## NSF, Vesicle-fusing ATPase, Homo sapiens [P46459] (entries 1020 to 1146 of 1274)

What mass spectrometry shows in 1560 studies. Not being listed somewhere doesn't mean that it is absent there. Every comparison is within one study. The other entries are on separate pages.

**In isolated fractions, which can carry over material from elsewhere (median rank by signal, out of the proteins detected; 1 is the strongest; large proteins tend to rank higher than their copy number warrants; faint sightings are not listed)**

ARH-77 cells, cell surface [no. 620 of 2500 (1 study)]
U2OS cells, mitochondrial membranes [no. 750 of 3600 (1 study)]
HEK293T cells, mitochondria [no. 670 of 2900 (1 study)]
myoblasts, membranes [no. 690 of 3000 (1 study)]
HIPEC cells, extracellular vesicles [no. 600 of 2200 (1 study)]
brain microvascular endothelial cells, extracellular vesicles [no. 700 of 2900 (1 study)]
HIPEC cells, extracellular vesicles (Homo sapiens with Human betaherpesvirus 5) [no. 640 of 2300 (1 study)]
N/TERT keratinocytes, cell surface [no. 720 of 2800 (1 study)]
HEK293 cells, exported nanoparticle-condensate complexes [no. 700 of 2500 (1 study)]
16HBE14o- cells, microvesicles [no. 860 of 3800 (1 study)]
pancreatic cancer cell lines, culture medium [no. 900 of 4100 (1 study)]
KM12L4a cells, culture medium [no. 750 of 2700 (1 study)]
C-33 A cells, cytoplasm [no. 690 of 2300 (1 study)]
NCI-H358 tumoroids, extracellular matrix extract [no. 720 of 2500 (1 study)]
U2OS cells, mitochondria-enriched membranes [no. 930 of 3900 (1 study)]
pancreatic cancer cell lines, nucleus [no. 800 of 2800 (1 study)]
hippocampus, lysis buffer extract [no. 990 of 4300 (1 study)]
HEK293F cells, cytosol [no. 820 of 2900 (1 study)]
kidney organoids, cellular fraction [no. 980 of 4100 (1 study)]
HCT116 cells, mitochondria [no. 810 of 2700 (1 study)]
iPSC-derived cardiac fibroblast matrix, decellularized extracellular matrix [no. 1200 of 5700 (1 study)]
HEK293 cells, polysome fractions 9-10 [no. 850 of 2900 (1 study)]
IMR-90 cells, soluble fraction [no. 1300 of 7100 (1 study)]
lung cancer cell lines, culture medium [no. 1000 of 4100 (1 study)]
colorectal cancer cell lines, culture medium [no. 1100 of 4100 (1 study)]
cancer-associated fibroblasts, culture medium [no. 1100 of 4100 (1 study)]
virions (Zaire ebolavirus with Homo sapiens) [no. 980 of 3300 (1 study)]
BEAS-2B cells, cytoplasm [no. 1100 of 3800 (1 study)]
SK-N-AS cells, plasma membrane [no. 1200 of 4400 (1 study)]
naive pluripotent stem cells, chromatin [no. 1400 of 5600 (1 study)]

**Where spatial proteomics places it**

cytoplasm [MRC-5 cells, fibroblasts]
Golgi apparatus, including endosome and lysosome (UniProt gives cytoplasm) [HCC827 cells, MCF7 cells, NCI-H322 cells, U251 cells]

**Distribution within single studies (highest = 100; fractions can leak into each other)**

cortical neurons 100, neural progenitor cells 16, induced pluripotent stem cells 5
Kupffer cells 100, hepatic stellate cells 80, hepatocytes 45, liver sinusoidal endothelial cells 28
foreskin fibroblasts 100, embryoid bodies 53, induced pluripotent stem cells 39
HT-29 cells 100, RKO cells 85, induced pluripotent stem cells 55
foreskin fibroblasts 100, embryoid bodies 64, embryonic stem cells 51
foreskin fibroblasts 100, embryoid bodies 57, embryonic stem cells 48
KOPN-8 cells cell surface 100, BEL-1 cells cell surface 89, TOM-1 cells cell surface 47, SEM cells cell surface 39, down to REH cells cell surface 10
THP-1 cells 100, Mono-Mac-6 cells 89, MM1 cells 84, MV4-11 cells 83, down to SD-1 cells 24
TALL-104 cells 100, Kasumi-10 cells 87, P12-ICHIKAWA cells 85, KOPN-8 cells 77, down to MOLT-13 cells 40
TT cells 100, COR-L24 cells 66, KYSE-270 cells 32, SU.86.86 cells 27
foreskin fibroblasts 100, 2102Ep cells 62, embryonic stem cells 12
spinal cord 100, subplate 58, cerebellar white matter 31, striatum 26, down to medial ganglionic eminence 10
SK-BR-3 cells membranes 100, PNT2 cells membranes 80, Caco-2 cells membranes 19
HFE cells 100, NUGC cells 64, MKN cells 32
HEK293T cells 100, SK-N-AS cells 88, Jurkat cells 69, CAL-33 cells 40
stromal vascular fraction 100, white adipose tissue 73, adipocytes 50
LPS141 cells 100, MCF7 cells 97, A431 cells 72, NCI-H1975 cells 65, down to SK-MEL-147 cells 40
SW1990 cells 100, MIA PaCa-2 cells 97, AsPC-1 cells 80, Panc 10.05 cells 76, down to PANC-1 cells 50
PANC-1 and stellate cell co-culture 100, PANC-1 cells 95
JHOC-5 cells 100, SK-OV-3 cells 87, KURAMOCHI cells 86, ES-2 cells 71, down to IGROV1 cells 46
red blood cells 100, reticulocytes 37, bone marrow reticulocytes 25
gastric tumor tissue 100, gastric tumor tissue immune cells 43, gastric tumor stroma 35
fractions of HEK293T cells: microsomes 100, REEP5-positive ER membrane vesicles 86, whole 26
fractions of HEK293T cells: microsomes 100, SEC61b-positive ER membrane vesicles 53, whole 30
fractions of MDA-MB-231 cells: small extracellular vesicles 100, motile vesicles 79, blebbisomes 72, large extracellular vesicles 32

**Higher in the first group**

6 Gy irradiation (48 h) vs untreated, in PBRM1 knockout cells [human 1BR3-hTERT immortalized fibroblasts]: 1.4-fold (n=2)
bleomycin (60 ug/mL, 72 h) vs DMSO control [human A549 lung adenocarcinoma cells]: 1.6-fold (n=5)
7 days storage vs immediate processing, citrate tube [large extracellular vesicles isolated from blood plasma of healthy adults]: 140-fold (n=3)
day 43 vs day 0 of differentiation [human cerebral organoids derived from stem cells]: 1.4-fold (n=4)
day 70 vs day 0 of differentiation [human cerebral organoids derived from stem cells]: 2-fold (n=4)
day 120 vs day 0 of differentiation [human cerebral organoids derived from stem cells]: 2.3-fold (n=4)
neurons vs neural progenitor cells [cortical neurons differentiated from human induced pluripotent stem cells vs neural progenitor cells differentiated from human induced pluripotent stem cells]: 6.1-fold (n=6)
cortical organoids (IDMA medium) vs undifferentiated iPSCs [10-week cortical organoids differentiated from human induced pluripotent stem cells vs human induced pluripotent stem cells (UCLiOO017-A-1 line)]: 8.1-fold (n=3)
cortical organoids (BrainPhys medium) vs undifferentiated iPSCs [10-week cortical organoids differentiated from human induced pluripotent stem cells vs human induced pluripotent stem cells (UCLiOO017-A-1 line)]: 10-fold (n=3)
14 days of differentiation (PBS) vs undifferentiated [human neural stem cells differentiated in culture for 14 days vs human neural stem cells in culture]: 2.1-fold (n=3)
60 days of differentiation vs undifferentiated stem cells [human neocortex-derived neuroepithelial stem cell cultures]: 1.5-fold (n=3)
90 days of differentiation vs undifferentiated stem cells [human neocortex-derived neuroepithelial stem cell cultures]: 1.8-fold (n=3)
embryoid bodies vs iPSCs [embryoid bodies differentiated from human hi12 iPSCs vs human hi12 induced pluripotent stem cells]: 1.4-fold (n=3)
Barrett's esophagus vs normal esophagus [esophageal biopsies from humans]: 1.6-fold (n=5)
5 µM FRB44 vs untreated [patient-derived GNS166 glioma stem cells cultured as adherent neural stem cell cultures]: 1.7-fold (n=4)
CSC-enriched spheroids in serum-free 3D culture vs adherent parental cells in serum-containing medium [human HCT116 colorectal cancer cells]: 1.6-fold (n=3)
Httex1 72Q-GFP vs GFP alone [urea-soluble insoluble fraction of human HEK293 cells transfected with huntingtin exon 1 constructs]: 3.5-fold (n=3)
MG132 vs DMSO in cysteine-free medium [human HEK293T cells]: 2-fold (n=4)
day 12 of hepatogenic differentiation vs day 0 undifferentiated [human induced pluripotent stem cells undergoing hepatogenic differentiation]: 2.5-fold (n=4)
day 12 of HC3X differentiation vs day 0 undifferentiated [human induced pluripotent stem cells undergoing hepatogenic differentiation]: 2.6-fold (n=4)
day 20 of HC3X differentiation vs day 0 undifferentiated [human induced pluripotent stem cells undergoing hepatogenic differentiation]: 3.3-fold (n=4)
miR-940 overexpression vs control pre-miR transfection [human HT-1080 fibrosarcoma cells]: 1.9-fold (n=4)
50 µM mitragynine (24 h) vs DMSO vehicle [human HT-29 colorectal adenocarcinoma cells]: 1.5-fold (n=5)
ionizing radiation-induced senescence vs proliferating cells [human hTERT RPE-1 retinal pigment epithelial cells]: 2.2-fold (n=4)
day 7 vs day 0 of differentiation [human imBMEP-A immortalized bone marrow erythroid progenitor cells]: 1.9-fold (n=8)
Inflachromene (5 days) vs untreated [proliferative early-passage human IMR90 lung fibroblasts]: 1.7-fold (n=3)
induced hepatocytes vs iPSCs, both control [induced hepatocytes differentiated from human iPSCs in culture vs human induced pluripotent stem cells]: 1.6-fold (n=5)
Ngn2-induced neurons (18 days) vs hiPSCs [human hiPSC-derived Ngn2-induced neurons vs human hiPSCs]: 7.6-fold (n=2)
differentiation time point 10 vs time point 1 [human iPSC-derived NGN2-induced glutamatergic neurons]: 3.1-fold (n=2)
day 1 vs day 0 of neuronal differentiation [H9 human embryonic stem cells differentiating into induced neurons by NGN2 induction]: 1.6-fold (n=2)
day 2 vs day 0 of neuronal differentiation [H9 human embryonic stem cells differentiating into induced neurons by NGN2 induction]: 2.4-fold (n=2)
day 4 vs day 0 of neuronal differentiation [H9 human embryonic stem cells differentiating into induced neurons by NGN2 induction]: 2.6-fold (n=2)
day 6 vs day 0 of neuronal differentiation [H9 human embryonic stem cells differentiating into induced neurons by NGN2 induction]: 2.6-fold (n=2); this study has 3 more such comparisons
9 days of differentiation vs undifferentiated iPSCs [human iPSC-derived NGN2-induced glial-free excitatory neurons (igNeurons) differentiated from iPSCs]: 6.1-fold (n=3)
day 15 vs day 9 of differentiation [human iPSC-derived NGN2-induced glial-free excitatory neurons (igNeurons) differentiated from iPSCs]: 1.6-fold (n=3)
day 40 neurons vs undifferentiated iPSCs [human iPSC-derived NGN2-induced glial-free excitatory neurons (igNeurons) differentiated from iPSCs]: 17-fold (n=3)
day 7 of neuronal induction vs undifferentiated iPSCs [human iPSC-derived cells carrying doxycycline-inducible NGN2, cultured feeder-free]: 4.9-fold (n=3)
day 14 of neuronal induction vs undifferentiated iPSCs [human iPSC-derived cells carrying doxycycline-inducible NGN2, cultured feeder-free]: 6.7-fold (n=3)
aneurysm tissue without thrombus vs control aorta [infrarenal abdominal aorta tissue from human adults]: 1.7-fold (n=5)
day 60 vs day 5 of maturation, cTnC D65A mutant [human iPSC-derived cardiomyocytes]: 2.9-fold (n=3)
day 17 of differentiation vs day 0 [human induced pluripotent stem cells differentiated into keratinocytes in culture]: 1.6-fold (n=5)
day 3 of neuronal differentiation vs undifferentiated iPSCs [human KOLF2.1J iPSCs differentiated into neurons in culture]: 2.2-fold (n=5)
day 7 of neuronal differentiation vs undifferentiated iPSCs [human KOLF2.1J iPSCs differentiated into neurons in culture]: 4.5-fold (n=5)
day 10 of neuronal differentiation vs undifferentiated iPSCs [human KOLF2.1J iPSCs differentiated into neurons in culture]: 5-fold (n=5)
day 14 of neuronal differentiation vs undifferentiated iPSCs [human KOLF2.1J iPSCs differentiated into neurons in culture]: 6.4-fold (n=5); this study has 2 more such comparisons
day 3 vs day 0 of doxycycline-induced NGN3 differentiation [human NGN3-inducible iPSC-derived neurons (NGN3m line) differentiated in culture]: 1.7-fold (n=3)
day 5 vs day 0 of doxycycline-induced NGN3 differentiation [human NGN3-inducible iPSC-derived neurons (NGN3m line) differentiated in culture]: 2-fold (n=3)
day 13 of differentiation vs day 0 iPSCs [human Ff-I01 iPSCs differentiated into hepatocyte-like cells in 2D culture]: 1.4-fold (n=3)
day 17 of differentiation vs day 0 iPSCs [human Ff-I01 iPSCs differentiated into hepatocyte-like cells in 2D culture]: 1.9-fold (n=2)
day 21 of differentiation vs day 0 iPSCs [human Ff-I01 iPSCs differentiated into hepatocyte-like cells in 2D culture]: 1.9-fold (n=3)
apical-out suspension culture vs Matrigel culture, both in differentiation medium for 6 days [human jejunal enteroids derived from adult stem cells]: 1.7-fold (n=4)
differentiation day 3 (72 h) vs proliferating myoblasts (day -1) [immortalized human KM155C25 skeletal muscle satellite cells]: 1.3-fold (n=3)
differentiation day 4 (96 h) vs proliferating myoblasts (day -1) [immortalized human KM155C25 skeletal muscle satellite cells]: 1.3-fold (n=3)
LNCaP prostate cancer cells vs benign RWPE-1 cells, both in MEM [human LNCaP prostate cancer cells vs human RWPE-1 benign prostate epithelial cells]: 1.9-fold (n=3)
day 15 of differentiation vs day 0, wild type [human LUHMES cells differentiated towards neurons in culture]: 3.4-fold (n=3)
lung adenocarcinoma vs matched adjacent normal lung [surgically resected lung tissue from lung adenocarcinoma patients]: 1.8-fold (n=22)
M1 macrophages vs monocytes [monocyte-derived myeloid cells from healthy human blood donors vs monocytes from healthy human blood donors]: 1.8-fold (n=3)
M2 macrophages vs monocytes [monocyte-derived myeloid cells from healthy human blood donors vs monocytes from healthy human blood donors]: 1.6-fold (n=3)
STARD7 shRNA knockdown vs control shRNA [human MCF7 breast cancer cells]: 1.6-fold (n=3)
palbociclib (7 days) vs DMSO, in serum-containing medium [human MDA-MB-231 breast cancer cells]: 1.5-fold (n=2)
palbociclib (7 days) vs DMSO, serum-free medium for the last 24 h [human MDA-MB-231 breast cancer cells]: 1.5-fold (n=3)
MDA-MB-231 triple-negative breast cancer cells vs non-tumorigenic MCF-10A cells [human MDA-MB-231 breast cancer cells vs human MCF-10A breast epithelial cells]: 1.6-fold (n=9)
PMA (96 h) vs untreated [human MO3.13 oligodendroglial cell line]: 1.5-fold (n=3)
differentiation time point 10 vs time point 1 [human iPSC-derived patterned motor neurons]: 3.7-fold (n=2)
ONECUT2 induction with doxycycline vs uninduced [human NCI-H510 small cell lung cancer cells with doxycycline-inducible ONECUT2]: 2.1-fold (n=4)
3D neurosphere culture vs 2D monolayer culture [iPSC-derived neural stem cells from human donors]: 1.6-fold (n=5)
day 21 neural stem cells vs day 0 iPSCs [3D neural stem cell spheroids derived from human SBAD2 iPSCs by neural induction vs human SBAD2 induced pluripotent stem cells]: 3.2-fold (n=5)
day 59 duct-like organoids vs day 13 pancreatic progenitors [pancreatic cells differentiated in vitro from human embryonic stem cell line HUES8]: 1.5-fold (n=3)
5 uM brequinar (7 days) vs DMSO [human PaTu-8902 pancreatic cancer cells]: 1.7-fold (n=3)
PC3 prostate cancer cells vs benign RWPE-1 cells, both in MEM [human PC3 prostate cancer cells vs human RWPE-1 benign prostate epithelial cells]: 3.6-fold (n=3)